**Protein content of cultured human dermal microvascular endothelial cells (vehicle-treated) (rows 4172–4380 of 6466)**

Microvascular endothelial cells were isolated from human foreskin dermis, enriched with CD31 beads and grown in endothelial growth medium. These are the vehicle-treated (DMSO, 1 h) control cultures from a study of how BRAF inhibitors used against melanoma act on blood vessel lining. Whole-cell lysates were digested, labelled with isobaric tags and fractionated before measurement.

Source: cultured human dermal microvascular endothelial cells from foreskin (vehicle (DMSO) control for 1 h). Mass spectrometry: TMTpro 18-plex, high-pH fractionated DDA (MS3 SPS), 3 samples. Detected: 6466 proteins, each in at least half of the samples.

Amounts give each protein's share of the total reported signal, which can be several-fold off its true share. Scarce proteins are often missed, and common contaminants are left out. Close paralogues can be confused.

| rank | symbol | protein name | amount (ppm) |
| --- | --- | --- | --- |
| 4172 | HAUS2 | HAUS augmin-like complex subunit 2 | 39 |
| 4173 | BACE2 | Beta-secretase 2 | 39 |
| 4174 | LGALS7 | Galectin-7 | 39 |
| 4175 | MGAT5 | Alpha-1,6-mannosylglycoprotein 6-beta-N-acetylglucosaminyltransferase A | 39 |
| 4176 | RPGR | X-linked retinitis pigmentosa GTPase regulator | 39 |
| 4177 | CHM | Rab proteins geranylgeranyltransferase component A 1 | 39 |
| 4178 | MEA1 | Male-enhanced antigen 1 | 39 |
| 4179 | CRIM1 | Cysteine-rich motor neuron 1 protein | 39 |
| 4180 | FPGT | Fucose-1-phosphate guanylyltransferase | 39 |
| 4181 | MSMO1 | Methylsterol monooxygenase 1 | 38 |
| 4182 | WRN | Bifunctional 3'-5' exonuclease/ATP-dependent helicase WRN | 38 |
| 4183 | PISD | Phosphatidylserine decarboxylase proenzyme, mitochondrial | 38 |
| 4184 | WIZ | Protein Wiz | 38 |
| 4185 | THEM6 | Protein THEM6 | 38 |
| 4186 | ARID1B | AT-rich interactive domain-containing protein 1B | 38 |
| 4187 | TMED8 | Protein TMED8 | 38 |
| 4188 | ORC5 | Origin recognition complex subunit 5 | 38 |
| 4189 | GALC | Galactocerebrosidase | 38 |
| 4190 | SEC14L1 | SEC14-like protein 1 | 38 |
| 4191 | DYNLL1 | Dynein light chain 1, cytoplasmic | 38 |
| 4192 | EYA3 | Protein phosphatase EYA3 | 38 |
| 4193 | SLC2A3 | Solute carrier family 2, facilitated glucose transporter member 3 | 38 |
| 4194 | PLCB1 | 1-phosphatidylinositol 4,5-bisphosphate phosphodiesterase beta-1 | 38 |
| 4195 | LPGAT1 | Acyl-CoA:lysophosphatidylglycerol acyltransferase 1 | 38 |
| 4196 | DAP | Death-associated protein 1 | 38 |
| 4197 | DCAF1 | DDB1- and CUL4-associated factor 1 | 38 |
| 4198 | NIPBL | Nipped-B-like protein | 38 |
| 4199 | GGA1 | ADP-ribosylation factor-binding protein GGA1 | 38 |
| 4200 | YTHDF1 | YTH domain-containing family protein 1 | 38 |
| 4201 | TRPM4 | Transient receptor potential cation channel subfamily M member 4 | 38 |
| 4202 | ZNF451 | E3 SUMO-protein ligase ZNF451 | 38 |
| 4203 | SUMO3 | Small ubiquitin-related modifier 3 | 38 |
| 4204 | UBR3 | E3 ubiquitin-protein ligase UBR3 | 38 |
| 4205 | NDUFB8 | NADH dehydrogenase [ubiquinone] 1 beta subcomplex subunit 8, mitochondrial | 38 |
| 4206 | LAMTOR2 | Ragulator complex protein LAMTOR2 | 38 |
| 4207 | DHX40 | Probable ATP-dependent RNA helicase DHX40 | 38 |
| 4208 | PPIL3 | Peptidyl-prolyl cis-trans isomerase-like 3 | 38 |
| 4209 | RB1CC1 | RB1-inducible coiled-coil protein 1 | 38 |
| 4210 | CNPY3 | Protein canopy homolog 3 | 38 |
| 4211 | PPP2CA | Serine/threonine-protein phosphatase 2A catalytic subunit alpha isoform | 38 |
| 4212 | AGAP3 | Arf-GAP with GTPase, ANK repeat and PH domain-containing protein 3 | 38 |
| 4213 | HSP90AA4P | Putative heat shock protein HSP 90-alpha A4 | 38 |
| 4214 | THTPA | Thiamine-triphosphatase | 38 |
| 4215 | MEAF6 | Chromatin modification-related protein MEAF6 | 38 |
| 4216 | IGF2BP1 | Insulin-like growth factor 2 mRNA-binding protein 1 | 38 |
| 4217 | CXADR | Coxsackievirus and adenovirus receptor | 38 |
| 4218 | FCHSD2 | F-BAR and double SH3 domains protein 2 | 38 |
| 4219 | ARHGAP5 | Rho GTPase-activating protein 5 | 38 |
| 4220 | MED25 | Mediator of RNA polymerase II transcription subunit 25 | 38 |
| 4221 | EDC3 | Enhancer of mRNA-decapping protein 3 | 37 |
| 4222 | UBE3B | Ubiquitin-protein ligase E3B | 37 |
| 4223 | AP3S1 | AP-3 complex subunit sigma-1 | 37 |
| 4224 | BRCC3 | Lys-63-specific deubiquitinase BRCC36 | 37 |
| 4225 | B3GALT6 | Beta-1,3-galactosyltransferase 6 | 37 |
| 4226 | CBL | E3 ubiquitin-protein ligase CBL | 37 |
| 4227 | DYM | Dymeclin | 37 |
| 4228 | TAMM41 | Phosphatidate cytidylyltransferase, mitochondrial | 37 |
| 4229 | MTHFS | 5-formyltetrahydrofolate cyclo-ligase | 37 |
| 4230 | SDF2L1 | Stromal cell-derived factor 2-like protein 1 | 37 |
| 4231 | ADGRG1 | Adhesion G-protein coupled receptor G1 | 37 |
| 4232 | VPS26C | Vacuolar protein sorting-associated protein 26C | 37 |
| 4233 | TMX2 | Thioredoxin-related transmembrane protein 2 | 37 |
| 4234 | SCARF1 | Scavenger receptor class F member 1 | 37 |
| 4235 | RRAGA | Ras-related GTP-binding protein A | 37 |
| 4236 | LRRC1 | Leucine-rich repeat-containing protein 1 | 37 |
| 4237 | CCDC28A | Coiled-coil domain-containing protein 28A | 37 |
| 4238 | CHMP2A | Charged multivesicular body protein 2a | 37 |
| 4239 | ZBED1 | E3 SUMO-protein ligase ZBED1 | 37 |
| 4240 | ITPR1 | Inositol 1,4,5-trisphosphate-gated calcium channel ITPR1 | 37 |
| 4241 | C1orf174 | UPF0688 protein C1orf174 | 37 |
| 4242 | CEPT1 | Choline/ethanolaminephosphotransferase 1 | 37 |
| 4243 | COMMD4 | COMM domain-containing protein 4 | 37 |
| 4244 | KLC4 | Kinesin light chain 4 | 37 |
| 4245 | TTC28 | Tetratricopeptide repeat protein 28 | 37 |
| 4246 | RASGRP3 | Ras guanyl-releasing protein 3 | 37 |
| 4247 | C4A | Complement C4-A | 37 |
| 4248 | RAB24 | Ras-related protein Rab-24 | 37 |
| 4249 | CTHRC1 | Collagen triple helix repeat-containing protein 1 | 37 |
| 4250 | DRAM2 | DNA damage-regulated autophagy modulator protein 2 | 37 |
| 4251 | GPRIN1 | G protein-regulated inducer of neurite outgrowth 1 | 37 |
| 4252 | ZDHHC5 | Palmitoyltransferase ZDHHC5 | 37 |
| 4253 | MAP3K3 | Mitogen-activated protein kinase kinase kinase 3 | 37 |
| 4254 | CCDC90B | Coiled-coil domain-containing protein 90B, mitochondrial | 37 |
| 4255 | STX2 | Syntaxin-2 | 37 |
| 4256 | NDUFAF5 | Arginine-hydroxylase NDUFAF5, mitochondrial | 37 |
| 4257 | PLSCR4 | Phospholipid scramblase 4 | 37 |
| 4258 | GLIPR2 | Golgi-associated plant pathogenesis-related protein 1 | 37 |
| 4259 | INSR | Insulin receptor | 37 |
| 4260 | BRD9 | Bromodomain-containing protein 9 | 37 |
| 4261 | BTD | Biotinidase | 37 |
| 4262 | CAMLG | Guided entry of tail-anchored proteins factor CAMLG | 36 |
| 4263 | UBAP1 | Ubiquitin-associated protein 1 | 36 |
| 4264 | CEP43 | Centrosomal protein 43 | 36 |
| 4265 | TUBB2A | Tubulin beta-2A chain | 36 |
| 4266 | RAB23 | Ras-related protein Rab-23 | 36 |
| 4267 | THNSL1 | Threonine synthase-like 1 | 36 |
| 4268 | PIBF1 | Progesterone-induced-blocking factor 1 | 36 |
| 4269 | GNA14 | Guanine nucleotide-binding protein subunit alpha-14 | 36 |
| 4270 | PHF6 | PHD finger protein 6 | 36 |
| 4271 | DNAJB12 | DnaJ homolog subfamily B member 12 | 36 |
| 4272 | NADK | NAD kinase | 36 |
| 4273 | FAM20B | Glycosaminoglycan xylosylkinase | 36 |
| 4274 | PLCD1 | 1-phosphatidylinositol 4,5-bisphosphate phosphodiesterase delta-1 | 36 |
| 4275 | CDC42EP2 | Cdc42 effector protein 2 | 36 |
| 4276 | SUMO2 | Small ubiquitin-related modifier 2 | 36 |
| 4277 | MPZL1 | Myelin protein zero-like protein 1 | 36 |
| 4278 | PJA2 | E3 ubiquitin-protein ligase Praja-2 | 36 |
| 4279 | ITGB5 | Integrin beta-5 | 36 |
| 4280 | SNX29 | Sorting nexin-29 | 36 |
| 4281 | RAB4B | Ras-related protein Rab-4B | 36 |
| 4282 | WDR13 | WD repeat-containing protein 13 | 36 |
| 4283 | TTI1 | TELO2-interacting protein 1 homolog | 36 |
| 4284 | NSMCE4A | Non-structural maintenance of chromosomes element 4 homolog A | 36 |
| 4285 | ESS2 | Splicing factor ESS-2 homolog | 36 |
| 4286 | KANK1 | KN motif and ankyrin repeat domain-containing protein 1 | 36 |
| 4287 | NKTR | NK-tumor recognition protein | 36 |
| 4288 | ACYP1 | Acylphosphatase-1 | 36 |
| 4289 | ERCC6L | DNA excision repair protein ERCC-6-like | 36 |
| 4290 | AFTPH | Aftiphilin | 36 |
| 4291 | ACOT13 | Acyl-coenzyme A thioesterase 13 | 36 |
| 4292 | MIF4GD | MIF4G domain-containing protein | 36 |
| 4293 | DMAC2L | ATP synthase subunit s, mitochondrial | 36 |
| 4294 | EIF4EBP1 | Eukaryotic translation initiation factor 4E-binding protein 1 | 36 |
| 4295 | DNAJC19 | Mitochondrial import inner membrane translocase subunit TIM14 | 36 |
| 4296 | TRIM56 | E3 ubiquitin-protein ligase TRIM56 | 35 |
| 4297 | CD44 | CD44 antigen | 35 |
| 4298 | ZNF714 | Zinc finger protein 714 | 35 |
| 4299 | SLC7A1 | High affinity cationic amino acid transporter 1 | 35 |
| 4300 | EIF4ENIF1 | Eukaryotic translation initiation factor 4E transporter | 35 |
| 4301 | DUT | Deoxyuridine 5'-triphosphate nucleotidohydrolase, mitochondrial | 35 |
| 4302 | JMJD6 | Bifunctional arginine demethylase and lysyl-hydroxylase JMJD6 | 35 |
| 4303 | CNBP | CCHC-type zinc finger nucleic acid binding protein | 35 |
| 4304 | TANK | TRAF family member-associated NF-kappa-B activator | 35 |
| 4305 | OSGEP | tRNA N6-adenosine threonylcarbamoyltransferase | 35 |
| 4306 | ECD | Protein ecdysoneless homolog | 35 |
| 4307 | GPALPP1 | GPALPP motifs-containing protein 1 | 35 |
| 4308 | NOP53 | Ribosome biogenesis protein NOP53 | 35 |
| 4309 | TPST1 | Protein-tyrosine sulfotransferase 1 | 35 |
| 4310 | SLC25A29 | Mitochondrial basic amino acids transporter | 35 |
| 4311 | SLC12A6 | Solute carrier family 12 member 6 | 35 |
| 4312 | TRIM38 | E3 ubiquitin-protein ligase TRIM38 | 35 |
| 4313 | SLC25A51 | Mitochondrial nicotinamide adenine dinucleotide transporter SLC25A51 | 35 |
| 4314 | INTS14 | Integrator complex subunit 14 | 35 |
| 4315 | BLOC1S2 | Biogenesis of lysosome-related organelles complex 1 subunit 2 | 35 |
| 4316 | RGL2 | Ral guanine nucleotide dissociation stimulator-like 2 | 35 |
| 4317 | KRI1 | Protein KRI1 homolog | 35 |
| 4318 | NLRP1 | NACHT, LRR and PYD domains-containing protein 1 | 35 |
| 4319 | RPP14 | Ribonuclease P protein subunit p14 | 35 |
| 4320 | TSPAN3 | Tetraspanin-3 | 35 |
| 4321 | DNMT3A | DNA (cytosine-5)-methyltransferase 3A | 35 |
| 4322 | NHP2 | H/ACA ribonucleoprotein complex subunit 2 | 35 |
| 4323 | OTUD6B | Deubiquitinase OTUD6B | 35 |
| 4324 | TSC1 | Hamartin | 35 |
| 4325 | CENPB | Major centromere autoantigen B | 35 |
| 4326 | ANKZF1 | tRNA endonuclease ANKZF1 | 35 |
| 4327 | TTYH3 | Protein tweety homolog 3 | 35 |
| 4328 | CTU2 | Cytoplasmic tRNA 2-thiolation protein 2 | 35 |
| 4329 | BOD1 | Biorientation of chromosomes in cell division protein 1 | 35 |
| 4330 | NRBP2 | Nuclear receptor-binding protein 2 | 35 |
| 4331 | CMIP | C-Maf-inducing protein | 35 |
| 4332 | TP53I11 | Tumor protein p53-inducible protein 11 | 35 |
| 4333 | COX6C | Cytochrome c oxidase subunit 6C | 35 |
| 4334 | JAG1 | Protein jagged-1 | 35 |
| 4335 | SGSM3 | Small G protein signaling modulator 3 | 35 |
| 4336 | COX20 | Cytochrome c oxidase assembly protein COX20, mitochondrial | 35 |
| 4337 | CHST14 | Carbohydrate sulfotransferase 14 | 35 |
| 4338 | DDX39A | ATP-dependent RNA helicase DDX39A | 34 |
| 4339 | PRIM1 | DNA primase small subunit | 34 |
| 4340 | CARD16 | Caspase recruitment domain-containing protein 16 | 34 |
| 4341 | CCDC88C | Protein Daple | 34 |
| 4342 | CAAP1 | Caspase activity and apoptosis inhibitor 1 | 34 |
| 4343 | RNASEH2B | Ribonuclease H2 subunit B | 34 |
| 4344 | CENPV | Centromere protein V | 34 |
| 4345 | CTNNAL1 | Alpha-catulin | 34 |
| 4346 | FUT11 | GDP-fucose protein O-fucosyltransferase 4 | 34 |
| 4347 | DHRS4 | Dehydrogenase/reductase SDR family member 4 | 34 |
| 4348 | SEPTIN6 | Septin-6 | 34 |
| 4349 | SIAE | Sialate O-acetylesterase | 34 |
| 4350 | CANT1 | Soluble calcium-activated nucleotidase 1 | 34 |
| 4351 | CCNYL1 | Cyclin-Y-like protein 1 | 34 |
| 4352 | LGALS8 | Galectin-8 | 34 |
| 4353 | RAD23A | UV excision repair protein RAD23 homolog A | 34 |
| 4354 | ZNF521 | Zinc finger protein 521 | 34 |
| 4355 | AATF | Protein AATF | 34 |
| 4356 | ZWILCH | Protein zwilch homolog | 34 |
| 4357 | ELF1 | ETS-related transcription factor Elf-1 | 34 |
| 4358 | ARPIN | Arpin | 34 |
| 4359 | GYPC | Glycophorin-C | 34 |
| 4360 | BRD8 | Bromodomain-containing protein 8 | 34 |
| 4361 | SCARA3 | Scavenger receptor class A member 3 | 34 |
| 4362 | UBR7 | Putative E3 ubiquitin-protein ligase UBR7 | 34 |
| 4363 | C7orf25 | UPF0415 protein C7orf25 | 34 |
| 4364 | PLEKHA5 | Pleckstrin homology domain-containing family A member 5 | 34 |
| 4365 | BAZ1A | Bromodomain adjacent to zinc finger domain protein 1A | 34 |
| 4366 | INO80 | Chromatin-remodeling ATPase INO80 | 34 |
| 4367 | ABCD1 | ATP-binding cassette sub-family D member 1 | 34 |
| 4368 | BANP | Protein BANP | 34 |
| 4369 | CLNS1A | Methylosome subunit pICln | 34 |
| 4370 | MIER1 | Mesoderm induction early response protein 1 | 34 |
| 4371 | ARMC9 | LisH domain-containing protein ARMC9 | 34 |
| 4372 | SMC5 | Structural maintenance of chromosomes protein 5 | 34 |
| 4373 | PCDH12 | Protocadherin-12 | 34 |
| 4374 | SLX9 | Ribosome biogenesis protein SLX9 homolog | 34 |
| 4375 | TBC1D17 | TBC1 domain family member 17 | 34 |
| 4376 | KBTBD2 | Kelch repeat and BTB domain-containing protein 2 | 34 |
| 4377 | THSD4 | Thrombospondin type-1 domain-containing protein 4 | 34 |
| 4378 | UBE2C | Ubiquitin-conjugating enzyme E2 C | 34 |
| 4379 | DENND4A | C-myc promoter-binding protein | 34 |
| 4380 | RPAP1 | RNA polymerase II-associated protein 1 | 34 |